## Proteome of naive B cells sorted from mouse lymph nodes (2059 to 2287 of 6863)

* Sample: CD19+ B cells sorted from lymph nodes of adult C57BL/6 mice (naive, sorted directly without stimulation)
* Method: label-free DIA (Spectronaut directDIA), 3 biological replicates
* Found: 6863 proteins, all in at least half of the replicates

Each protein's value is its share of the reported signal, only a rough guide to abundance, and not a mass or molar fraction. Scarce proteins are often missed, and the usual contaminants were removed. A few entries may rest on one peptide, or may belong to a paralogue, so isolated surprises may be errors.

rank	gene name	name	amount (ppm)	detected in
2059	Sypl1	Synaptophysin-like protein 1	41	3/3
2060	Dennd3	DENN domain-containing protein 3	41	3/3
2061	Ubr5	E3 ubiquitin-protein ligase UBR5	41	3/3
2062	Msra	Mitochondrial peptide methionine sulfoxide reductase	41	3/3
2063	Urb1	Nucleolar pre-ribosomal-associated protein 1	41	3/3
2064	Dcaf10	DDB1- and CUL4-associated factor 10	41	2/3
2065	Nelfa	Negative elongation factor A	41	3/3
2066	Faf1	FAS-associated factor 1	41	3/3
2067	Banf1	Barrier-to-autointegration factor	41	3/3
2068	Emsy	BRCA2-interacting transcriptional repressor EMSY	41	3/3
2069	Pak1ip1	p21-activated protein kinase-interacting protein 1	41	3/3
2070	Runx1	Runt-related transcription factor 1	41	3/3
2071	Smc6	Structural maintenance of chromosomes protein 6	41	3/3
2072	Vti1b	Vesicle transport through interaction with t-SNAREs homolog 1B	41	3/3
2073	Sbf1	Myotubularin-related protein 5	41	3/3
2074	Ube2z	Ubiquitin-conjugating enzyme E2 Z	41	3/3
2075	Cd55	Complement decay-accelerating factor, GPI-anchored	41	3/3
2076	Ykt6	Synaptobrevin homolog YKT6	40	3/3
2077	Dnaja3	DnaJ homolog subfamily A member 3, mitochondrial	40	3/3
2078	Rnf114	E3 ubiquitin-protein ligase RNF114	40	3/3
2079	Myef2	Myelin expression factor 2	40	3/3
2080	Igtp	Immunity-related GTPase family M protein 3	40	3/3
2081	Dcaf13	DDB1- and CUL4-associated factor 13	40	3/3
2082	Srprb	Signal recognition particle receptor subunit beta	40	3/3
2083	Ncor1	Nuclear receptor corepressor 1	40	3/3
2084	Parn	Poly(A)-specific ribonuclease PARN	40	3/3
2085	Rpl7l1	Large ribosomal subunit protein uL30-like 1	40	3/3
2086	Man1a1	Mannosyl-oligosaccharide 1,2-alpha-mannosidase IA	40	3/3
2087	Ethe1	Persulfide dioxygenase ETHE1, mitochondrial	40	3/3
2088	Sar1a	Small COPII coat GTPase SAR1A	40	3/3
2089	Uvrag	UV radiation resistance-associated protein	40	3/3
2090	Acp1	Low molecular weight phosphotyrosine protein phosphatase	40	3/3
2091	Bod1l	Biorientation of chromosomes in cell division protein 1-like 1	40	3/3
2092	Ccm2	Cerebral cavernous malformations protein 2 homolog	40	3/3
2093	Nfyc	Nuclear transcription factor Y subunit gamma	40	3/3
2094	Napg	Gamma-soluble NSF attachment protein	40	3/3
2095	Elp2	Elongator complex protein 2	40	3/3
2096	Gstt2	Glutathione S-transferase theta-2	40	3/3
2097	Armt1	Damage-control phosphatase ARMT1	40	3/3
2098	Ubqln1	Ubiquilin-1	40	3/3
2099	Atp5f1d	ATP synthase F(1) complex subunit delta, mitochondrial	40	3/3
2100	Man2c1	Alpha-mannosidase 2C1	40	3/3
2101	Dhrs1	Dehydrogenase/reductase SDR family member 1	40	3/3
2102	Nbas	E9Neuroblastoma amplified sequence	39	3/3
2103	Sumo2	Small ubiquitin-related modifier 2	39	3/3
2104	Bysl	Bystin	39	3/3
2105	C2cd2l	Phospholipid transfer protein C2CD2L	39	3/3
2106	Cab39l	Calcium-binding protein 39-like	39	3/3
2107	Btaf1	E9B-TFIID TATA-box binding protein associated factor 1	39	3/3
2108	Pepd	Xaa-Pro dipeptidase	39	3/3
2109	Vps33a	Vacuolar protein sorting-associated protein 33A	39	3/3
2110	Cyb5b	Cytochrome b5 type B	39	3/3
2111	Bacc1	BPTF-associated chromatin complex component 1	39	3/3
2112	G3bp2	Ras GTPase-activating protein-binding protein 2	39	3/3
2113	H2-Q7	H-2 class I histocompatibility antigen, Q7 alpha chain	39	3/3
2114	Myh10	Myosin-10	39	3/3
2115	Nup54	Nuclear pore complex protein Nup54	39	3/3
2116	Luc7l	Putative RNA-binding protein Luc7-like 1	39	3/3
2117	Znf318	Zinc finger protein 318	39	3/3
2118	Rab3gap2	Rab3 GTPase-activating protein non-catalytic subunit	39	3/3
2119	Pacsin2	Protein kinase C and casein kinase substrate in neurons protein 2	39	3/3
2120	Hspbp1	Hsp70-binding protein 1	39	3/3
2121	Satb1	DNA-binding protein SATB1	39	3/3
2122	Tom1	Target of Myb1 membrane trafficking protein	39	3/3
2123	Itprip	Inositol 1,4,5-trisphosphate receptor-interacting protein	39	3/3
2124	Utp14a	U3 small nucleolar RNA-associated protein 14 homolog A	39	3/3
2125	Arfgef2	Brefeldin A-inhibited guanine nucleotide-exchange protein 2	39	3/3
2126	Cd40	Tumor necrosis factor receptor superfamily member 5	39	3/3
2127	Wdr81	WD repeat-containing protein 81	39	3/3
2128	Nipsnap2	Protein NipSnap homolog 2	38	3/3
2129	Dimt1	Dimethyladenosine transferase	38	3/3
2130	Chd2	Chromodomain-helicase-DNA-binding protein 2	38	3/3
2131	Rbbp6	E3 ubiquitin-protein ligase RBBP6	38	3/3
2132	Adnp	Activity-dependent neuroprotector homeobox protein	38	3/3
2133	Trmt5	tRNA (guanine(37)-N(1))-methyltransferase	38	3/3
2134	Psmb6	Proteasome subunit beta type-6	38	3/3
2135	Vps33b	Vacuolar protein sorting-associated protein 33B	38	3/3
2136	Rars2	Probable arginine--tRNA ligase, mitochondrial	38	3/3
2137	Myo5a	Unconventional myosin-Va	38	3/3
2138	Dhx29	ATP-dependent RNA helicase DHX29	38	3/3
2139	Ccdc93	Coiled-coil domain-containing protein 93	38	3/3
2140	Kdm1a	Lysine-specific histone demethylase 1A	38	3/3
2141	Zmynd8	A2Zinc finger, MYND-type containing 8	38	3/3
2142	Btf3l4	Transcription factor BTF3 homolog 4	38	3/3
2143	Arfip1	Arfaptin-1	38	3/3
2144	Rfc4	Replication factor C subunit 4	38	3/3
2145	Drg2	Developmentally-regulated GTP-binding protein 2	38	3/3
2146	Stat5a	Signal transducer and activator of transcription 5A	38	3/3
2147	Pip4k2a	Phosphatidylinositol 5-phosphate 4-kinase type-2 alpha	38	3/3
2148	Prmt5	Protein arginine N-methyltransferase 5	38	3/3
2149	Trmt6	tRNA (adenine(58)-N(1))-methyltransferase non-catalytic subunit TRM6	38	3/3
2150	Ppp1r11	E3 ubiquitin-protein ligase PPP1R11	38	3/3
2151	Vbp1	Prefoldin subunit 3	38	3/3
2152	Psph	Phosphoserine phosphatase	38	3/3
2153	Stim1	Stromal interaction molecule 1	38	3/3
2154	Nup188	Nucleoporin NUP188	38	3/3
2155	Samd9l	Sterile alpha motif domain-containing protein 9-like	38	3/3
2156	D8Ertd738e	Leydig cell tumor 10 kDa protein homolog	38	3/3
2157	Elf1	ETS-related transcription factor Elf-1	38	3/3
2158	Nup50	Nuclear pore complex protein Nup50	38	3/3
2159	Nelfcd	Negative elongation factor D	38	3/3
2160	Stxbp3	Syntaxin-binding protein 3	38	3/3
2161	B4galnt1	Beta-1,4 N-acetylgalactosaminyltransferase 1	38	3/3
2162	Dr1	Protein Dr1	37	3/3
2163	Mms19	MMS19 nucleotide excision repair protein homolog	37	3/3
2164	Gpatch4	G patch domain-containing protein 4	37	3/3
2165	Cwc15	Spliceosome-associated protein CWC15 homolog	37	3/3
2166	Zmpste24	CAAX prenyl protease 1 homolog	37	3/3
2167	Tmed7	D3Transmembrane p24 trafficking protein 7	37	3/3
2168	Rap2c	Ras-related protein Rap-2c	37	3/3
2169	Cfdp1	Craniofacial development protein 1	37	3/3
2170	Akna	Microtubule organization protein AKNA	37	3/3
2171	Kif2a	Kinesin-like protein KIF2A	37	3/3
2172	Rsf1	Q3PHD-type domain-containing protein	37	3/3
2173	Nceh1	Neutral cholesterol ester hydrolase 1	37	3/3
2174	Foxk1	Forkhead box protein K1	37	3/3
2175	Wdr12	Ribosome biogenesis protein WDR12	37	3/3
2176	Ppme1	Protein phosphatase methylesterase 1	37	3/3
2177	Ppp2r5a	Serine/threonine-protein phosphatase 2A 56 kDa regulatory subunit alpha isoform	37	3/3
2178	Syf2	Pre-mRNA-splicing factor SYF2	37	3/3
2179	Tex10	Testis-expressed protein 10	37	3/3
2180	Cpox	Oxygen-dependent coproporphyrinogen-III oxidase, mitochondrial	37	3/3
2181	Ddx55	ATP-dependent RNA helicase DDX55	37	3/3
2182	Prkag1	5'-AMP-activated protein kinase subunit gamma-1	37	3/3
2183	Arl1	ADP-ribosylation factor-like protein 1	37	3/3
2184	Rragc	Ras-related GTP-binding protein C	37	3/3
2185	Ppil2	RING-type E3 ubiquitin-protein ligase PPIL2	37	3/3
2186	Chmp1a	Charged multivesicular body protein 1a	37	3/3
2187	Fryl	F8FRY like transcription coactivator	37	3/3
2188	Pxn	Paxillin	37	3/3
2189	Traf5	TNF receptor-associated factor 5	37	3/3
2190	Chmp2a	Charged multivesicular body protein 2a	37	3/3
2191	Nt5dc1	5'-nucleotidase domain-containing protein 1	37	3/3
2192	Gnpda1	Glucosamine-6-phosphate deaminase 1	37	3/3
2193	Cds2	Phosphatidate cytidylyltransferase 2	37	3/3
2194	Pcf11	Pre-mRNA cleavage complex 2 protein Pcf11	37	3/3
2195	Btla	B- and T-lymphocyte attenuator	36	3/3
2196	Sema4b	Semaphorin-4B	36	3/3
2197	Aspscr1	Tether containing UBX domain for GLUT4	36	3/3
2198	Scaf11	E9SR-related CTD-associated factor 11	36	3/3
2199	Zyx	Zyxin	36	3/3
2200	Arpc1a	Actin-related protein 2/3 complex subunit 1A	36	3/3
2201	Abraxas2	BRISC complex subunit Abraxas 2	36	3/3
2202	Tcp11l2	T-complex protein 11-like protein 2	36	3/3
2203	Psat1	Phosphoserine aminotransferase	36	3/3
2204	Iqsec1	IQ motif and SEC7 domain-containing protein 1	36	3/3
2205	Nras	GTPase NRas	36	3/3
2206	Vps18	Vacuolar protein sorting-associated protein 18 homolog	36	3/3
2207	Rnf20	E3 ubiquitin-protein ligase BRE1A	36	3/3
2208	Thumpd3	tRNA (guanine(6)-N(2))-methyltransferase THUMP3	36	3/3
2209	Prrc2a	Protein PRRC2A	36	3/3
2210	Nr3c1	Glucocorticoid receptor	36	3/3
2211	Ppm1b	Protein phosphatase 1B	36	3/3
2212	Clpp	ATP-dependent Clp protease proteolytic subunit, mitochondrial	36	3/3
2213	Paxbp1	PAX3- and PAX7-binding protein 1	36	3/3
2214	Agps	Alkyldihydroxyacetonephosphate synthase, peroxisomal	36	3/3
2215	Ndufb9	NADH dehydrogenase [ubiquinone] 1 beta subcomplex subunit 9	36	3/3
2216	Strip1	Striatin-interacting protein 1	36	3/3
2217	Mavs	Mitochondrial antiviral-signaling protein	36	3/3
2218	Marcksl1	MARCKS-related protein	36	3/3
2219	Chd8	Chromodomain-helicase-DNA-binding protein 8	36	3/3
2220	Igbp1	Immunoglobulin-binding protein 1	36	3/3
2221	Fam3c	Protein FAM3C	36	3/3
2222	Fbxo22	F-box only protein 22	35	3/3
2223	Arfgap2	ADP-ribosylation factor GTPase-activating protein 2	35	3/3
2224	Lamtor1	Ragulator complex protein LAMTOR1	35	3/3
2225	As3mt	Arsenite methyltransferase	35	3/3
2226	Cul2	Cullin-2	35	3/3
2227	Stk38	Serine/threonine-protein kinase 38	35	3/3
2228	Ptp4a2	Protein tyrosine phosphatase type IVA 2	35	3/3
2229	Gltp	Glycolipid transfer protein	35	3/3
2230	Hacd3	Very-long-chain (3R)-3-hydroxyacyl-CoA dehydratase 3	35	3/3
2231	Pus1	Pseudouridylate synthase 1 homolog	35	3/3
2232	Tnfaip8	Tumor necrosis factor alpha-induced protein 8	35	3/3
2233	Tubgcp2	Gamma-tubulin complex component 2	35	3/3
2234	Arglu1	Arginine and glutamate-rich protein 1	35	3/3
2235	Grap2	GRB2-related adaptor protein 2	35	3/3
2236	Utp15	U3 small nucleolar RNA-associated protein 15 homolog	35	3/3
2237	Tmed2	Transmembrane emp24 domain-containing protein 2	35	3/3
2238	Naa50	N-alpha-acetyltransferase 50	35	3/3
2239	Ndufb11	NADH dehydrogenase [ubiquinone] 1 beta subcomplex subunit 11, mitochondrial	35	3/3
2240	Nudt5	ADP-sugar pyrophosphatase	35	3/3
2241	Mtnd5	NADH-ubiquinone oxidoreductase chain 5	35	3/3
2242	Neil1	Endonuclease 8-like 1	35	3/3
2243	Arhgap26	Rho GTPase-activating protein 26	35	3/3
2244	IntS13	Integrator complex subunit 13	35	3/3
2245	Anapc1	Anaphase-promoting complex subunit 1	35	3/3
2246	Ncoa3	Nuclear receptor coactivator 3	35	3/3
2247	Mtmr3	Phosphatidylinositol-3,5-bisphosphate 3-phosphatase MTMR3	35	3/3
2248	Trappc11	Trafficking protein particle complex subunit 11	35	3/3
2249	Alox5	Polyunsaturated fatty acid 5-lipoxygenase	35	3/3
2250	Czib	CXXC motif containing zinc binding protein	35	3/3
2251	Snrpc	U1 small nuclear ribonucleoprotein C	35	3/3
2252	Ints9	Integrator complex subunit 9	35	3/3
2253	Plekhf2	Pleckstrin homology domain-containing family F member 2	35	3/3
2254	Nfatc2ip	NFATC2-interacting protein	35	3/3
2255	Srp14	Signal recognition particle 14 kDa protein	35	3/3
2256	Bccip	BRCA2 and CDKN1A-interacting protein	35	3/3
2257	Gatd1	Glutamine amidotransferase-like class 1 domain-containing protein 1	35	3/3
2258	Thoc5	THO complex subunit 5 homolog	35	3/3
2259	Nmral1	NmrA-like family domain-containing protein 1	35	3/3
2260	Usp25	Ubiquitin carboxyl-terminal hydrolase 25	35	3/3
2261	Irf5	Interferon regulatory factor 5	35	3/3
2262	Abcf2	ATP-binding cassette sub-family F member 2	35	3/3
2263	Carmil2	Capping protein, Arp2/3 and myosin-I linker protein 2	34	3/3
2264	Tia1	Cytotoxic granule associated RNA binding protein TIA1	34	3/3
2265	Cetn2	Centrin-2	34	3/3
2266	Znf593	Zinc finger protein 593	34	3/3
2267	Rab35	Ras-related protein Rab-35	34	3/3
2268	Cwc22	Pre-mRNA-splicing factor CWC22 homolog	34	3/3
2269	Pogz	Pogo transposable element with ZNF domain	34	3/3
2270	Csnk1a1	Casein kinase I isoform alpha	34	3/3
2271	Ppat	Amidophosphoribosyltransferase	34	3/3
2272	Phf8	Histone lysine demethylase PHF8	34	3/3
2273	Wdr37	WD repeat-containing protein 37	34	3/3
2274	Lzic	Protein LZIC	34	3/3
2275	Ndufa2	NADH dehydrogenase [ubiquinone] 1 alpha subcomplex subunit 2	34	3/3
2276	Rdh12	Retinol dehydrogenase 12	34	3/3
2277	Nosip	Nitric oxide synthase-interacting protein	34	3/3
2278	Emc1	ER membrane protein complex subunit 1	34	3/3
2279	Necap2	Adaptin ear-binding coat-associated protein 2	34	3/3
2280	Tm9sf3	Transmembrane 9 superfamily member 3	34	3/3
2281	Tfg	Q9PB1 domain-containing protein	34	3/3
2282	Ssu72	RNA polymerase II subunit A C-terminal domain phosphatase SSU72	34	3/3
2283	Crebbp	Histone lysine acetyltransferase CREBBP	34	3/3
2284	Slc28a2	Sodium/nucleoside cotransporter 2	34	3/3
2285	Riox2	Ribosomal oxygenase 2	34	3/3
2286	Crocc	Rootletin	34	3/3
2287	Parvg	Gamma-parvin	34	3/3